== Protein SON (Son) in Mus musculus [Q9QX47] (entries 1 to 206 of 413) ==

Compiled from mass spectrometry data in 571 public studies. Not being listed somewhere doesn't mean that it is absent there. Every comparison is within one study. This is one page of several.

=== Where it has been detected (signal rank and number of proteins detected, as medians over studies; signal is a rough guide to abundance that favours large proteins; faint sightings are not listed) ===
- B cells	no. 270 of 6000 (3 studies, 170 to 800)
- colon epithelium (Mus musculus with Citrobacter rodentium)	no. 320 of 6300 (1 study)
- lymph node T cells	no. 390 of 7000 (1 study)
- embryo head	no. 440 of 7400 (1 study)
- B16-F10 cells	no. 480 of 7400 (1 study)
- ML-1 cells	no. 490 of 7000 (1 study)
- posterior presomitic mesoderm	no. 560 of 7400 (1 study)
- cortical neurons (Mus musculus with West Nile virus)	no. 470 of 4800 (1 study)
- activated CD4+ T cells	no. 460 of 4600 (2 studies, 390 to 520)
- anterior presomitic mesoderm	no. 590 of 7500 (1 study)
- somites	no. 610 of 7500 (1 study)
- hepatoma cells	no. 660 of 8600 (1 study)
- spleen B cells	no. 560 of 5900 (2 studies, 490 to 620)
- Th2 cells	no. 630 of 7200 (2 studies, 330 to 930)
- Hoxb8 progenitor cells	no. 530 of 4800 (1 study)
- BMA3.1A7 cells	no. 590 of 5500 (1 study)
- fibroblasts	no. 640 of 6400 (2 studies, 500 to 780)
- activated B cells	no. 720 of 7800 (2 studies, 520 to 910)
- blood progenitor cells	no. 760 of 8300 (1 study)
- preMegE bone marrow progenitors	no. 560 of 4200 (1 study)
- spermatocytes	no. 720 of 7000 (1 study)
- J774A.1 cells	no. 670 of 5900 (1 study)
- preCFU-E bone marrow progenitors	no. 590 of 4400 (1 study)
- B16 cells	no. 670 of 5600 (1 study)
- monocytic MDSCs	no. 390 of 1900 (1 study)
- mIMCD-3 cells	no. 660 of 5100 (2 studies, 530 to 790)
- neocortex	no. 690 of 5100 (1 study)
- naive CD4+ T cells	no. 570 of 3500 (4 studies, 260 to 1300)
- bone marrow pro/pre-B cells	no. 630 of 4200 (1 study)
- CLU177 cells	no. 630 of 4100 (1 study)
- naive CD8+ T cells	no. 680 of 4700 (2 studies, 670 to 690)
- LLC cells	no. 760 of 5500 (1 study)
- hematopoietic stem cells	no. 740 of 5100 (2 studies, 710 to 780)
- kidney medullary cells	no. 680 of 4200 (1 study)
- head	no. 800 of 5800 (1 study)
- CD4+ T cells	no. 860 of 6600 (8 studies, middle half 590 to 1000)
- orthotopic ovarian tumor	no. 320 of 930 (1 study)
- AML cells	no. 800 of 5600 (1 study)
- spinal cord stem cell cultures	no. 750 of 4900 (1 study)
- MutuDC cells	no. 860 of 6400 (1 study)
- T cells	no. 770 of 5100 (4 studies, 420 to 1100)
- MEF cells	no. 790 of 5100 (1 study)
- embryo	no. 840 of 5700 (1 study)
- cortical neurons	no. 850 of 5800 (6 studies, 390 to 3400)
- forebrain excitatory neurons	no. 770 of 4700 (1 study)
- Th17 cells	no. 790 of 4600 (2 studies, 350 to 1200)
- RAW264.7 cells	no. 810 of 4900 (5 studies, 600 to 1400)
- cytotoxic T cells	no. 960 of 6600 (5 studies, 810 to 1000)
- lineage-negative bone marrow cells	no. 780 of 4000 (1 study)
- round spermatids	no. 960 of 6100 (2 studies, 480 to 1400)
- Ba/F3 cells	no. 890 of 4900 (3 studies, 840 to 940)
- pluripotent stem cells	no. 1100 of 7000 (1 study)
- peritoneal mast cells	no. 890 of 4700 (1 study)
- CD8+ T cells	no. 1100 of 6500 (15 studies, middle half 720 to 1400)
- activated splenocytes	no. 940 of 5000 (1 study)
- intestinal crypts	no. 820 of 3800 (2 studies, 580 to 1100)
- NSC-34 cells	no. 1100 of 6300 (1 study)
- macrophages	no. 990 of 5500 (2 studies, 730 to 1300)
- E0771 cells	no. 1000 of 6000 (1 study)
- small intestine	no. 970 of 5200 (1 study)
- small intestine epithelium	no. 880 of 4200 (2 studies, 480 to 1300)
- GT1-7 cells	no. 880 of 4200 (1 study)
- inhibitory forebrain neurons	no. 850 of 3800 (1 study)
- bone marrow inflammatory monocytes	no. 1200 of 6700 (1 study)
- colon epithelial cells	no. 1000 of 4700 (5 studies, 530 to 1900)
- embryonic stem cells	no. 1000 of 5000 (24 studies, middle half 910 to 1500)
- mast cells	no. 1200 of 6600 (1 study)
- spleen T cells	no. 860 of 3300 (1 study)
- glomeruli	no. 1500 of 9700 (1 study)
- intestinal epithelial cells	no. 1300 of 7300 (1 study)
- spinal cord neural stem cells	no. 1100 of 5400 (1 study)
- abscess interface (Mus musculus with Staphylococcus aureus)	no. 710 of 2200 (1 study)
- lung fibroblasts	no. 1300 of 7100 (1 study)
- thymus	no. 1400 of 7900 (2 studies, 1200 to 1500)
- lung adenocarcinoma cells	no. 1200 of 5500 (1 study)
- Hoxb8-FL cells	no. 800 of 2600 (1 study)
- bone marrow neutrophils	no. 1000 of 4000 (3 studies, 930 to 1100)
- bone marrow-derived macrophages	no. 1100 of 5100 (11 studies, middle half 710 to 1700)
- LM3 cells	no. 1200 of 5800 (1 study)
- muscle satellite cells	no. 820 of 2700 (1 study)
- tenocytes	no. 1300 of 6200 (1 study)
- nucleus pulposus	no. 1000 of 4300 (1 study)
- Hoxb8-derived neutrophils	no. 1000 of 3900 (1 study)
- iKras PDAC cells	no. 1200 of 5100 (1 study)
- Neuro-2a cells	no. 1200 of 5200 (2 studies, 720 to 1700)
- pancreas	no. 1400 of 7400 (2 studies, 430 to 2400)
- podocytes	no. 1400 of 7400 (1 study)
- neural progenitor cells	no. 1200 of 4600 (2 studies, 1000 to 1300)
- marginal zone B cells	no. 1200 of 4900 (1 study)
- splenic marginal zone B cells	no. 1200 of 4900 (1 study)
- pancreatic epithelial cells	no. 1300 of 5400 (1 study)
- BV-2 cells	no. 1300 of 6100 (4 studies, 590 to 3100)
- CGR8 cells	no. 1300 of 6000 (1 study)
- immortalized bone marrow-derived macrophages	no. 1100 of 4400 (5 studies, 740 to 1600)
- pancreatic cancer cells	no. 1500 of 7100 (1 study)
- peritoneal exudate cells	no. 1200 of 4700 (1 study)
- NIH-3T3 cells	no. 1200 of 4900 (7 studies, 870 to 1700)
- spleen	no. 1500 of 7000 (10 studies, middle half 1300 to 1700)
- large intestine	no. 1500 of 7300 (1 study)
- ovary	no. 1500 of 6900 (2 studies, 1000 to 2000)
- gastruloids	no. 1300 of 5000 (1 study)
- IMG microglial cells	no. 1600 of 7700 (2 studies, 1000 to 2200)
- microglia	no. 1400 of 6000 (9 studies, middle half 940 to 2100)
- alveolar type 2 cells	no. 1100 of 3700 (1 study)
- leukemia stem cells	no. 1400 of 6100 (2 studies, 1400 to 1500)
- hepatocytes	no. 1300 of 5300 (4 studies, 1300 to 1500)
- intestinal crypt (Paneth cell-enriched)	no. 590 of 1000 (1 study)
- liver sinusoidal endothelial cells	no. 1500 of 6500 (1 study)
- NCU10K cells	no. 1100 of 3600 (1 study)
- muscle stem cells	no. 1500 of 5900 (2 studies, 1400 to 1500)
- embryonic fibroblasts	no. 1400 of 5300 (24 studies, middle half 930 to 1800)
- forebrain	no. 1700 of 7600 (1 study)
- N9 microglia	no. 1600 of 6300 (1 study)
- pre-B cells	no. 1100 of 3000 (2 studies, 810 to 1300)
- spinal cord macrophages	no. 1800 of 8400 (1 study)
- MH22a cells	no. 1600 of 6300 (1 study)
- cortical cultures	no. 660 of 1100 (1 study)
- Paneth cells (Mus musculus with Salmonella enterica)	no. 1300 of 4600 (1 study)
- renal proximal tubule cells	no. 900 of 2000 (1 study)
- Paneth cells	no. 1300 of 4600 (1 study)
- natural killer cells	no. 1400 of 4600 (2 studies, 820 to 1900)
- forearm bone	no. 1600 of 6400 (1 study)
- cortical astrocytes	no. 1600 of 6500 (1 study)
- primary neurons	no. 1900 of 9200 (1 study)
- femur	no. 1600 of 6200 (1 study)
- cardiac outflow tract	no. 1600 of 6200 (1 study)
- 3T3-L1 adipocytes	no. 1100 of 3000 (1 study)
- neural stem cells	no. 1300 of 4000 (3 studies, 1000 to 1600)
- skin fibroblasts	no. 1500 of 5400 (1 study)
- neural retina	no. 1700 of 6200 (2 studies, 1600 to 1800)
- dentate gyrus granule cell layer	no. 1300 of 3700 (1 study)
- intestinal organoids	no. 1400 of 4600 (3 studies, 980 to 2600)
- bone marrow monocytes	no. 1400 of 4100 (1 study)
- glomerular endothelial cells	no. 1400 of 4000 (1 study)
- splenic CD4+ T cells	no. 880 of 1700 (1 study)
- Pfa1 cells	no. 1400 of 4100 (1 study)
- retina	no. 1400 of 4400 (13 studies, middle half 900 to 1900)
- pelvis	no. 1700 of 6100 (1 study)
- bone marrow	no. 1700 of 6200 (3 studies, 1500 to 1700)
- hematopoietic progenitor cells	no. 1800 of 6600 (1 study)
- Y1 cells	no. 1300 of 3400 (1 study)
- intestine	no. 1900 of 7600 (3 studies, 1100 to 2200)
- type II pneumocytes	no. 890 of 1600 (1 study)
- lung tumor	no. 1600 of 5000 (2 studies, 1100 to 2100)
- lung tumor-derived cells	no. 940 of 1800 (1 study)
- LSK hematopoietic stem and progenitor cells	no. 870 of 1500 (1 study)
- cortical thymic epithelial cells	no. 1200 of 2900 (1 study)
- Hoxb8-derived macrophages	no. 1600 of 5100 (2 studies, 210 to 3000)
- skin	no. 1700 of 5400 (2 studies, 1500 to 1800)
- paw skin	no. 1900 of 6900 (2 studies, 1400 to 2300)
- mammary tumor cells	no. 1200 of 2800 (2 studies, 750 to 1600)
- blood basophils	no. 1400 of 3700 (1 study)
- immortalized macrophages	no. 1600 of 4900 (1 study)
- spermatogonia	no. 1800 of 5900 (2 studies, 760 to 2800)
- stomach	no. 2000 of 7700 (3 studies, 1900 to 2100)
- C2C12 cells	no. 1800 of 6100 (2 studies, 1000 to 2600)
- neuroblastoma tumor	no. 2100 of 8200 (2 studies, 1700 to 2600)
- frontal cortex	no. 1700 of 5400 (2 studies, 580 to 2900)
- ileum	no. 1900 of 6100 (1 study)
- bEnd.3 cells	no. 1800 of 5300 (2 studies, 1000 to 2500)
- kidney tubules	no. 1900 of 6100 (2 studies, 1700 to 2100)
- sublingual gland	no. 1500 of 3900 (1 study)
- thoracic aorta	no. 2200 of 7900 (1 study)
- AML12 cells	no. 1600 of 4100 (3 studies, 1300 to 2100)
- blastocyst	no. 1600 of 4400 (3 studies, 1100 to 1800)
- cerebellum	no. 1900 of 5700 (8 studies, middle half 1500 to 2300)
- primary myoblasts	no. 1700 of 5000 (2 studies, 790 to 2700)
- retinal progenitor cells	no. 1700 of 4700 (1 study)
- lung	no. 2000 of 6300 (13 studies, middle half 1600 to 2200)
- testis	no. 1900 of 5900 (7 studies, 430 to 3400)
- cancer-associated fibroblasts	no. 1900 of 5500 (1 study)
- distal colon	no. 2000 of 6000 (1 study)
- kidney glomerulus	no. 2400 of 8800 (1 study)
- cortical GFP-negative cells	no. 1600 of 3900 (2 studies, 1300 to 1900)
- cardiac endothelial cells	no. 1200 of 2100 (1 study)
- proximal colon	no. 2000 of 5900 (1 study)
- brain endothelial cells	no. 1900 of 5500 (3 studies, 1500 to 2800)
- kidney abscess (Mus musculus with Staphylococcus aureus)	no. 1200 of 2100 (1 study)
- calvaria	no. 1800 of 4600 (1 study)
- γδT17 cells	no. 2100 of 6100 (1 study)
- Hepa 1-6 cells	no. 2300 of 7800 (1 study)
- cecal submucosal edema	no. 1200 of 2100 (1 study)
- gonadal adipose tissue	no. 2200 of 6400 (1 study)
- skeletal muscle	no. 2200 of 6500 (3 studies, 1900 to 3100)
- T-cell blasts	no. 1800 of 4100 (1 study)
- mini-oocytes	no. 2100 of 6000 (1 study)
- forepaw	no. 1600 of 3500 (1 study)
- pancreatic islets	no. 2400 of 7200 (4 studies, 1500 to 3900)
- oocytes	no. 1900 of 4700 (2 studies, 1100 to 2800)
- pancreatic cancer organoids	no. 2000 of 5100 (1 study)
- kidney cortex	no. 1200 of 1800 (1 study)
- colon	no. 2300 of 6100 (6 studies, 1500 to 3600)
- colon (Mus musculus with Citrobacter rodentium)	no. 2000 of 4700 (1 study)
- RIL-175 cells	no. 1300 of 1900 (1 study)
- fetal liver HSPCs	no. 1800 of 3800 (1 study)
- submandibular gland	no. 1800 of 3900 (1 study)
- jejunum	no. 2200 of 5400 (3 studies, 1400 to 2400)
- gastric epithelial cells	no. 2000 of 4400 (1 study)
- glomerulus	no. 2300 of 6200 (4 studies, 1300 to 4400)
- mesangial cells	no. 1800 of 3500 (1 study)
- liver	no. 2200 of 5300 (61 studies, middle half 1600 to 2600)
- induced regulatory T cells	no. 1900 of 3800 (1 study)
- Pfa1 embryonic fibroblasts	no. 1600 of 2800 (1 study)
- tail tendon	no. 1500 of 2300 (1 study)
- kidney	no. 2300 of 5900 (16 studies, middle half 1600 to 2600)
- hippocampal CA pyramidal cell layer	no. 1900 of 3800 (1 study)